**Short-chain fatty acids in feces of people with recurrent Clostridioides difficile infection before fecal transplant**

Stool was collected from patients with recurrent Clostridioides difficile infection before they received fecal microbiota transplantation, and its short-chain fatty acids were measured by gas chromatography–mass spectrometry. These acids are made mainly by gut bacteria fermenting dietary fibre and protein. Patients with recurrent infection have usually had repeated antibiotic courses, which deplete many fermenting bacteria.

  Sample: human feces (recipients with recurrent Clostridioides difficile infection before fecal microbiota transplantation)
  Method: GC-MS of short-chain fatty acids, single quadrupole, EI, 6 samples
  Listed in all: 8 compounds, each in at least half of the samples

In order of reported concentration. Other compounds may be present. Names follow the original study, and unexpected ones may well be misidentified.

| name | found in |
| --- | --- |
| Acetic acid | 6/6 |
| Propionic acid | 6/6 |
| Butyric acid | 6/6 |
| Isovaleric acid | 6/6 |
| Valeric acid | 6/6 |
| Hexanoic acid | 6/6 |
| Heptanoic acid | 6/6 |
| Octanoic acid | 5/6 |

Acetic acid is the most plentiful of the acids measured, followed by propionic and butyric acid, which is the usual order in human stool. Branched and longer acids such as isovaleric, valeric and hexanoic acid are present at lower levels.